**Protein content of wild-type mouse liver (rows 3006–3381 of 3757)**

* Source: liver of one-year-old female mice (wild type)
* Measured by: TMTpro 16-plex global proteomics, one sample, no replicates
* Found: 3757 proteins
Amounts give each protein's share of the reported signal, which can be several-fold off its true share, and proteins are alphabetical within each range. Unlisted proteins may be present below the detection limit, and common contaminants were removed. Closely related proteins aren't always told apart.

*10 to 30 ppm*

| gene | protein |
| --- | --- |
| Abcc4 | ATP-binding cassette sub-family C member 4 |
| Abhd6 | Monoacylglycerol lipase ABHD6 |
| Acp2 | Lysosomal acid phosphatase |
| Adi1 | Acireductone dioxygenase |
| Ago1 | Protein argonaute-1 |
| Aif1l | Allograft inflammatory factor 1-like |
| Alg1 | Chitobiosyldiphosphodolichol beta-mannosyltransferase |
| Ankmy2 | Ankyrin repeat and MYND domain-containing protein 2 |
| Ano6 | Anoctamin-6 |
| Arfgap3 | ADP-ribosylation factor GTPase-activating protein 3 |
| Arid1a | AT-rich interactive domain-containing protein 1A |
| Asah2 | Neutral ceramidase |
| Atpaf1 | ATP synthase mitochondrial F1 complex assembly factor 1 |
| Avl9 | Late secretory pathway protein AVL9 homolog |
| Bbox1 | Gamma-butyrobetaine dioxygenase |
| Bcap29 | B-cell receptor-associated protein 29 |
| Bcas2 | Pre-mRNA-splicing factor SPF27 |
| Bcas3 | BCAS3 microtubule associated cell migration factor |
| Bloc1s2 | Biogenesis of lysosome-related organelles complex 1 subunit 2 |
| Bpnt2 | Golgi-resident adenosine 3',5'-bisphosphate 3'-phosphatase |
| Bzw2 | eIF5-mimic protein 1 |
| Ca12 | Carbonic anhydrase 12 |
| Ca5b | Carbonic anhydrase 5B, mitochondrial |
| Cavin3 | Caveolae-associated protein 3 |
| Ccdc93 | Coiled-coil domain-containing protein 93 |
| Cd200 | OX-2 membrane glycoprotein |
| Cep170b | Centrosomal protein of 170 kDa protein B |
| Cetn2 | Centrin-2 |
| Cnnm3 | Metal transporter CNNM3 |
| Commd8 | COMM domain-containing protein 8 |
| Cox7a2l | Cytochrome c oxidase subunit 7A2-like, mitochondrial |
| Cpsf2 | Cleavage and polyadenylation specificity factor subunit 2 |
| Crbn | Protein cereblon |
| Cspg4 | Chondroitin sulfate proteoglycan 4 |
| Cspg5 | Chondroitin sulfate proteoglycan 5 |
| Ctnnbl1 | Beta-catenin-like protein 1 |
| Ctso | Cathepsin O |
| Cyria | CYFIP-related Rac1 interactor A |
| Dctn4 | Dynactin subunit 4 |
| Dgke | Diacylglycerol kinase epsilon |
| Dhrs7b | Dehydrogenase/reductase SDR family member 7B |
| Diablo | Diablo IAP-binding mitochondrial protein |
| Diaph2 | Protein diaphanous homolog 2 |
| Dis3 | Exosome complex exonuclease RRP44 |
| Dlgap4 | Disks large-associated protein 4 |
| Dmxl1 | DmX-like protein 1 |
| Dock9 | Dedicator of cytokinesis protein 9 |
| Dpt | Dermatopontin |
| Dyrk1b | Dual specificity tyrosine-phosphorylation-regulated kinase 1B |
| Ecsit | Evolutionarily conserved signaling intermediate in Toll pathway, mitochondrial |
| Emg1 | Ribosomal RNA small subunit methyltransferase NEP1 |
| Engase | Cytosolic endo-beta-N-acetylglucosaminidase |
| Exoc5 | Exocyst complex component 5 |
| Exoc6b | Exocyst complex component 6B |
| F13b | Coagulation factor XIII B chain |
| Fblim1 | Filamin-binding LIM protein 1 |
| Fdx2 | Ferredoxin-2, mitochondrial |
| Fem1al | Protein fem-1 homolog A-like |
| Get3 | ATPase GET3 |
| Ggps1 | Geranylgeranyl pyrophosphate synthase |
| Glod5 | Glyoxalase domain-containing protein 5 |
| Gorasp2 | Golgi reassembly-stacking protein 2 |
| Gosr2 | Golgi SNAP receptor complex member 2 |
| Grcc10 | Protein C10 |
| Habp4 | Intracellular hyaluronan-binding protein 4 |
| Haghl | Hydroxyacylglutathione hydrolase-like protein |
| Hck | Tyrosine-protein kinase HCK |
| Hdac11 | Histone deacetylase 11 |
| Herc4 | Probable E3 ubiquitin-protein ligase HERC4 |
| Hexim1 | Protein HEXIM1 |
| Icam2 | Intercellular adhesion molecule 2 |
| Igf2r | Cation-independent mannose-6-phosphate receptor |
| Ints3 | Integrator complex subunit 3 |
| Irgq | Immunity-related GTPase family Q protein |
| Jam3 | Junctional adhesion molecule C |
| Jpt1 | Jupiter microtubule associated homolog 1 |
| Klhdc7a | Kelch domain-containing protein 7A |
| Letmd1 | LETM1 domain-containing protein 1 |
| Lin7c | Protein lin-7 homolog C |
| Lmf1 | Lipase maturation factor 1 |
| Lrrc8d | Volume-regulated anion channel subunit LRRC8D |
| Maea | E3 ubiquitin-protein transferase MAEA |
| Magi1 | Membrane-associated guanylate kinase, WW and PDZ domain-containing protein 1 |
| Man2b2 | Epididymis-specific alpha-mannosidase |
| Mbd3 | Methyl-CpG-binding domain protein 3 |
| Mcm4 | DNA replication licensing factor MCM4 |
| Mcpt4 | Mast cell protease 4 |
| Mcrip1 | Mapk-regulated corepressor-interacting protein 1 |
| Mcur1 | Mitochondrial calcium uniporter regulator 1 |
| Mrpl10 | Large ribosomal subunit protein uL10m |
| Mrpl11 | Large ribosomal subunit protein uL11m |
| Mrpl14 | Large ribosomal subunit protein uL14m |
| Mrpl27 | Large ribosomal subunit protein bL27m |
| Mrpl48 | Large ribosomal subunit protein mL48 |
| Msrb3 | Methionine-R-sulfoxide reductase B3, mitochondrial |
| Mtres1 | Mitochondrial transcription rescue factor 1 |
| Myorg | Myogenesis-regulating glycosidase |
| Naa35 | N-alpha-acetyltransferase 35, NatC auxiliary subunit |
| Nat10 | RNA cytidine acetyltransferase |
| Ncbp1 | Nuclear cap-binding protein subunit 1 |
| Nckap1l | Nck-associated protein 1-like |
| Ncln | BOS complex subunit NCLN |
| Ncoa5 | Nuclear receptor coactivator 5 |
| Nfkb1 | Nuclear factor NF-kappa-B p105 subunit |
| Nrp1 | Neuropilin-1 |
| Nt5dc3 | 5'-nucleotidase domain-containing protein 3 |
| Ntpcr | Cancer-related nucleoside-triphosphatase homolog |
| Nubp2 | Cytosolic Fe-S cluster assembly factor NUBP2 |
| Nucb2 | Nucleobindin-2 |
| Nudcd3 | NudC domain-containing protein 3 |
| Nudt16l1 | Tudor-interacting repair regulator protein |
| Nutf2 | Nuclear transport factor 2 |
| Ociad2 | OCIA domain-containing protein 2 |
| Pald1 | Paladin |
| Pank4 | 4'-phosphopantetheine phosphatase |
| Pdk4 | [Pyruvate dehydrogenase (acetyl-transferring)] kinase isozyme 4, mitochondrial |
| Pithd1 | PITH domain-containing protein 1 |
| Pkn2 | Serine/threonine-protein kinase N2 |
| Pnkp | Bifunctional polynucleotide phosphatase/kinase |
| Polr2e | DNA-directed RNA polymerases I, II, and III subunit RPABC1 |
| Polr2l | DNA-directed RNA polymerases I, II, and III subunit RPABC5 |
| Ppil4 | Peptidyl-prolyl cis-trans isomerase-like 4 |
| Prpf38b | Pre-mRNA-splicing factor 38B |
| Prxl2b | Prostamide/prostaglandin F synthase |
| Q9CWU4 | UPF0690 protein C1orf52 homolog |
| Rab3il1 | Guanine nucleotide exchange factor for Rab-3A |
| Rbsn | Rabenosyn-5 |
| Rdh11 | Retinol dehydrogenase 11 |
| Retreg2 | Reticulophagy regulator 2 |
| Retreg3 | Reticulophagy regulator 3 |
| Rmc1 | Regulator of MON1-CCZ1 complex |
| Rnaseh2a | Ribonuclease H2 subunit A |
| Rpp30 | Ribonuclease P protein subunit p30 |
| Scd1 | Acyl-CoA desaturase 1 |
| Sdsl | Serine dehydratase-like |
| Selenom | Selenoprotein M |
| Sema4d | Semaphorin-4D |
| Serac1 | Protein SERAC1 |
| Serpina3n | Serine protease inhibitor A3N |
| Serpinf1 | Pigment epithelium-derived factor |
| Sgk2 | Serine/threonine-protein kinase Sgk2 |
| Sh2d4a | SH2 domain-containing protein 4A |
| Shroom3 | Protein Shroom3 |
| Slc25a25 | Mitochondrial adenyl nucleotide antiporter SLC25A25 |
| Slc25a35 | Solute carrier family 25 member 35 |
| Slc4a8 | Electroneutral sodium bicarbonate exchanger 1 |
| Smarcb1 | SWI/SNF-related matrix-associated actin-dependent regulator of chromatin subfamily B member 1 |
| Snrpd1 | Small nuclear ribonucleoprotein Sm D1 |
| Sphk2 | Sphingosine kinase 2 |
| Srsf10 | Serine/arginine-rich splicing factor 10 |
| Srsf9 | Serine/arginine-rich splicing factor 9 |
| Stk3 | Serine/threonine-protein kinase 3 |
| Strn | Striatin |
| Stub1 | E3 ubiquitin-protein ligase CHIP |
| Stx11 | Syntaxin-11 |
| Stx17 | Syntaxin-17 |
| Stx4 | Syntaxin-4 |
| Sypl2 | Synaptophysin-like protein 2 |
| Tars2 | Threonine--tRNA ligase, mitochondrial |
| Tbc1d22a | TBC1 domain family member 22A |
| Thtpa | Thiamine-triphosphatase |
| Tomm5 | Mitochondrial import receptor subunit TOM5 homolog |
| Top1 | DNA topoisomerase 1 |
| Tprg1l | Tumor protein p63-regulated gene 1-like protein |
| Trabd | TraB domain-containing protein |
| Tradd | Tumor necrosis factor receptor type 1-associated DEATH domain protein |
| Trappc12 | Trafficking protein particle complex subunit 12 |
| Treml1 | Trem-like transcript 1 protein |
| Triobp | TRIO and F-actin-binding protein |
| Trip10 | Cdc42-interacting protein 4 |
| Trpv2 | Transient receptor potential cation channel subfamily V member 2 |
| Tsc1 | Hamartin |
| Tspan15 | Tetraspanin-15 |
| Tspan31 | Tetraspanin-31 |
| Tubg1 | Tubulin gamma-1 chain |
| Uaca | Uveal autoantigen with coiled-coil domains and ankyrin repeats |
| Ube2z | Ubiquitin-conjugating enzyme E2 Z |
| Ube3c | Ubiquitin-protein ligase E3C |
| Ubp1 | Upstream-binding protein 1 |
| Ubr5 | E3 ubiquitin-protein ligase UBR5 |
| Uqcc2 | Ubiquinol-cytochrome c reductase complex assembly factor 2 |
| Uros | Uroporphyrinogen-III synthase |
| Usp10 | Ubiquitin carboxyl-terminal hydrolase 10 |
| Vill | Villin-like protein |
| Vps11 | Vacuolar protein sorting-associated protein 11 homolog |
| Vps26c | Vacuolar protein sorting-associated protein 26C |
| Vps39 | Vam6/Vps39-like protein |
| Vta1 | Vacuolar protein sorting-associated protein VTA1 homolog |
| Vti1b | Vesicle transport through interaction with t-SNAREs homolog 1B |
| Wdr11 | WD repeat-containing protein 11 |
| Xrcc5 | X-ray repair cross-complementing protein 5 |
| Zc3h15 | Zinc finger CCCH domain-containing protein 15 |
| Zfr | Zinc finger RNA-binding protein |
| Znf512 | Zinc finger protein 512 |
| Zwint | Outer kinetochore KNL1 complex subunit ZWINT |
| Zzef1 | Zinc finger ZZ-type and EF-hand domain-containing protein 1 |

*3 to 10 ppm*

| symbol | name |
| --- | --- |
| Abhd16a | Phosphatidylserine lipase ABHD16A |
| Ablim3 | Actin-binding LIM protein 3 |
| Adck1 | AarF domain-containing protein kinase 1 |
| Aldh1l2 | Mitochondrial 10-formyltetrahydrofolate dehydrogenase |
| Aox1 | Aldehyde oxidase 1 |
| Ap3s1 | AP-3 complex subunit sigma-1 |
| Ap4s1 | AP-4 complex subunit sigma-1 |
| Arfgef1 | Brefeldin A-inhibited guanine nucleotide-exchange protein 1 |
| Arhgap25 | Rho GTPase-activating protein 25 |
| Arhgap44 | Rho GTPase-activating protein 44 |
| Arl15 | ADP-ribosylation factor-like protein 15 |
| Ascc2 | Activating signal cointegrator 1 complex subunit 2 |
| Atcay | Caytaxin |
| Ate1 | Arginyl-tRNA--protein transferase 1 |
| Atp2c1 | Calcium-transporting ATPase type 2C member 1 |
| Atp6ap2 | Renin receptor |
| Bcar1 | Breast cancer anti-estrogen resistance protein 1 |
| Bri3bp | BRI3-binding protein |
| Btbd17 | BTB/POZ domain-containing protein 17 |
| Camlg | Guided entry of tail-anchored proteins factor CAMLG |
| Cbfb | Core-binding factor subunit beta |
| Ccdc25 | Coiled-coil domain-containing protein 25 |
| Ccdc8 | Coiled-coil domain-containing protein 8 homolog |
| Ccny | Cyclin-Y |
| Cfdp1 | Craniofacial development protein 1 |
| Chi3l1 | Chitinase-3-like protein 1 |
| Clip2 | CAP-Gly domain-containing linker protein 2 |
| Cog4 | Conserved oligomeric Golgi complex subunit 4 |
| Col11a1 | Collagen alpha-1(XI) chain |
| Comtd1 | Catechol O-methyltransferase domain-containing protein 1 |
| Coq4 | Ubiquinone biosynthesis protein COQ4 homolog, mitochondrial |
| Cpsf1 | Cleavage and polyadenylation specificity factor subunit 1 |
| Ctbs | Di-N-acetylchitobiase |
| Ctps2 | CTP synthase 2 |
| Ctu2 | Cytoplasmic tRNA 2-thiolation protein 2 |
| Cwc15 | Spliceosome-associated protein CWC15 homolog |
| Cwf19l1 | CWF19-like protein 1 |
| Daam2 | Disheveled-associated activator of morphogenesis 2 |
| Dcaf1 | DDB1- and CUL4-associated factor 1 |
| Dctn5 | Dynactin subunit 5 |
| Dctn6 | Dynactin subunit 6 |
| Ddx47 | Probable ATP-dependent RNA helicase DDX47 |
| Dpf2 | Zinc finger protein ubi-d4 |
| Dpy30 | Protein dpy-30 homolog |
| Dsc2 | Desmocollin-2 |
| Dtd2 | D-aminoacyl-tRNA deacylase 2 |
| Ears2 | Nondiscriminating glutamyl-tRNA synthetase EARS2, mitochondrial |
| Ecd | Protein ecdysoneless homolog |
| Eef2k | Eukaryotic elongation factor 2 kinase |
| Ehbp1l1 | EH domain-binding protein 1-like protein 1 |
| Eif2b1 | Translation initiation factor eIF2B subunit alpha |
| Elmo2 | Engulfment and cell motility protein 2 |
| Ero1b | ERO1-like protein beta |
| Exd2 | Exonuclease 3'-5' domain-containing protein 2 |
| Exosc3 | Exosome complex component RRP40 |
| Fam210a | Protein FAM210A |
| Fkbp11 | Peptidyl-prolyl cis-trans isomerase FKBP11 |
| Fmnl3 | Formin-like protein 3 |
| Foxk1 | Forkhead box protein K1 |
| Fry | Protein furry homolog |
| Gga2 | ADP-ribosylation factor-binding protein GGA2 |
| Gipc1 | PDZ domain-containing protein GIPC1 |
| Gnb4 | Guanine nucleotide-binding protein subunit beta-4 |
| Gnpda2 | Glucosamine-6-phosphate deaminase 2 |
| Gosr1 | Golgi SNAP receptor complex member 1 |
| Gpatch8 | G patch domain-containing protein 8 |
| Grb7 | Growth factor receptor-bound protein 7 |
| Gtpbp1 | GTP-binding protein 1 |
| H1-1 | Histone H1.1 |
| Hars2 | Histidine--tRNA ligase, mitochondrial |
| Hp1bp3 | Heterochromatin protein 1-binding protein 3 |
| Hsdl1 | Inactive hydroxysteroid dehydrogenase-like protein 1 |
| Ifih1 | Interferon-induced helicase C domain-containing protein 1 |
| Itgb5 | Integrin beta-5 |
| Jagn1 | Protein jagunal homolog 1 |
| L3hypdh | Trans-L-3-hydroxyproline dehydratase |
| Lig1 | DNA ligase 1 |
| Llgl2 | LLGL scribble cell polarity complex component 2 |
| Lrch1 | Leucine-rich repeat and calponin homology domain-containing protein 1 |
| Lztfl1 | Leucine zipper transcription factor-like protein 1 |
| Man1a1 | Mannosyl-oligosaccharide 1,2-alpha-mannosidase IA |
| Map1s | Microtubule-associated protein 1S |
| Map3k20 | Mitogen-activated protein kinase kinase kinase 20 |
| Mapk12 | Mitogen-activated protein kinase 12 |
| Mars2 | Methionine--tRNA ligase, mitochondrial |
| Mettl3 | N(6)-adenosine-methyltransferase catalytic subunit METTL3 |
| Mindy2 | Ubiquitin carboxyl-terminal hydrolase MINDY-2 |
| Mlf2 | Myeloid leukemia factor 2 |
| Mms19 | MMS19 nucleotide excision repair protein homolog |
| Mpv17 | Mitochondrial inner membrane protein Mpv17 |
| Mrps10 | Small ribosomal subunit protein uS10m |
| Mrps15 | Small ribosomal subunit protein uS15m |
| Mrps2 | Small ribosomal subunit protein uS2m |
| Msh6 | DNA mismatch repair protein Msh6 |
| Mtmr2 | Phosphatidylinositol-3,5-bisphosphate 3-phosphatase MTMR2 |
| Mustn1 | Musculoskeletal embryonic nuclear protein 1 |
| Myadm | Myeloid-associated differentiation marker |
| N4bp1 | NEDD4-binding protein 1 |
| Naa25 | N-alpha-acetyltransferase 25, NatB auxiliary subunit |
| Ncf2 | Neutrophil cytosol factor 2 |
| Ndufaf8 | NADH dehydrogenase [ubiquinone] 1 alpha subcomplex assembly factor 8 |
| Nenf | Neudesin |
| Nfkb2 | Nuclear factor NF-kappa-B p100 subunit |
| Nipbl | Nipped-B-like protein |
| Nme3 | Nucleoside diphosphate kinase 3 |
| Nub1 | NEDD8 ultimate buster 1 |
| Oard1 | ADP-ribose glycohydrolase OARD1 |
| Pars2 | Probable proline--tRNA ligase, mitochondrial |
| Pdpk1 | 3-phosphoinositide-dependent protein kinase 1 |
| Ppfia2 | Liprin-alpha-2 |
| Prcp | Lysosomal Pro-X carboxypeptidase |
| Prrc2a | Protein PRRC2A |
| Psmd10 | 26S proteasome non-ATPase regulatory subunit 10 |
| Ptgfrn | Prostaglandin F2 receptor negative regulator |
| Ptpmt1 | Phosphatidylglycerophosphatase and protein-tyrosine phosphatase 1 |
| Ptpn1 | Tyrosine-protein phosphatase non-receptor type 1 |
| Ptpn9 | Tyrosine-protein phosphatase non-receptor type 9 |
| Ptpre | Receptor-type tyrosine-protein phosphatase epsilon |
| Pxmp2 | Peroxisomal membrane protein 2 |
| Pycr3 | Pyrroline-5-carboxylate reductase 3 |
| Rab23 | Ras-related protein Rab-23 |
| Rab31 | Ras-related protein Rab-31 |
| Rab34 | Ras-related protein Rab-34 |
| Rabgap1l | Rab GTPase-activating protein 1-like |
| Rae1 | mRNA export factor |
| Rbbp7 | Histone-binding protein RBBP7 |
| Rbm5 | RNA-binding protein 5 |
| Renbp | N-acylglucosamine 2-epimerase |
| Retn | Resistin |
| Rps6ka5 | Ribosomal protein S6 kinase alpha-5 |
| S100a16 | Protein S100-A16 |
| S1pr1 | Sphingosine 1-phosphate receptor 1 |
| Sacs | Sacsin |
| Scai | Protein SCAI |
| Serhl | Serine hydrolase-like protein |
| Sgcb | Beta-sarcoglycan |
| Sirt3 | NAD-dependent protein deacetylase sirtuin-3 |
| Skap2 | Src kinase-associated phosphoprotein 2 |
| Slc39a7 | Zinc transporter SLC39A7 |
| Slc43a1 | Large neutral amino acids transporter small subunit 3 |
| Slco1a4 | Solute carrier organic anion transporter family member 1A4 |
| Slit2 | Slit homolog 2 protein |
| Smndc1 | Survival of motor neuron-related-splicing factor 30 |
| Smpd2 | Sphingomyelin phosphodiesterase 2 |
| Snf8 | Vacuolar-sorting protein SNF8 |
| Spink1 | Serine protease inhibitor Kazal-type 1 |
| Stat6 | Signal transducer and transcription activator 6 |
| Svop | Synaptic vesicle 2-related protein |
| Synrg | Synergin gamma |
| Tab1 | TGF-beta-activated kinase 1 and MAP3K7-binding protein 1 |
| Tbc1d4 | TBC1 domain family member 4 |
| Tbc1d9b | TBC1 domain family member 9B |
| Tbrg4 | FAST kinase domain-containing protein 4 |
| Tcerg1 | Transcription elongation regulator 1 |
| Thyn1 | Thymocyte nuclear protein 1 |
| Timm29 | Mitochondrial import inner membrane translocase subunit Tim29 |
| Tnik | Traf2 and NCK-interacting protein kinase |
| Tnrc6b | Trinucleotide repeat-containing gene 6B protein |
| Trim56 | E3 ubiquitin-protein ligase TRIM56 |
| Trpv4 | Transient receptor potential cation channel subfamily V member 4 |
| Tsc22d1 | TSC22 domain family protein 1 |
| Tspan9 | Tetraspanin-9 |
| Ttc1 | Tetratricopeptide repeat protein 1 |
| Txndc9 | Thioredoxin domain-containing protein 9 |
| Txnip | Thioredoxin-interacting protein |
| Txnl4a | Thioredoxin-like protein 4A |
| Ube4b | Ubiquitin conjugation factor E4 B |
| Ubxn7 | UBX domain-containing protein 7 |
| Uck1 | Uridine-cytidine kinase 1 |
| Usp8 | Ubiquitin carboxyl-terminal hydrolase 8 |
| Vcpip1 | Deubiquitinating protein VCPIP1 |
| Vipas39 | Spermatogenesis-defective protein 39 homolog |
| Vma22 | Vacuolar ATPase assembly protein VMA22 |
| Vps50 | Syndetin |
| Wdr48 | WD repeat-containing protein 48 |
| Wdr77 | Methylosome protein WDR77 |
| Xpnpep2 | Xaa-Pro aminopeptidase 2 |
| Zfyve1 | Zinc finger FYVE domain-containing protein 1 |
| Zmat2 | Zinc finger matrin-type protein 2 |
| Zw10 | Centromere/kinetochore protein zw10 homolog |